TTR – Transthyretin in Oryctolagus cuniculus

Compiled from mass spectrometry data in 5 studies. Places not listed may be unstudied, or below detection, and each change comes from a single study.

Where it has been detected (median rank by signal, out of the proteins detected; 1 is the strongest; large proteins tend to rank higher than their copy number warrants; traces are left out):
  heart left ventricle	#360 of 4300 (1 study)
  seminal plasma	#180 of 460 (1 study)
  liver	#360 of 800 (2 studies, 350 to 360)

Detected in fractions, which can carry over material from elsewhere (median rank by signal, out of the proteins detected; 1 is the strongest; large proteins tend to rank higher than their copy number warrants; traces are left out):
  blood serum, depleted of abundant proteins (Oryctolagus cuniculus with Schistosoma japonicum)	#58 of 280 (1 study)
  blood serum, depleted of abundant proteins	#67 of 310 (1 study)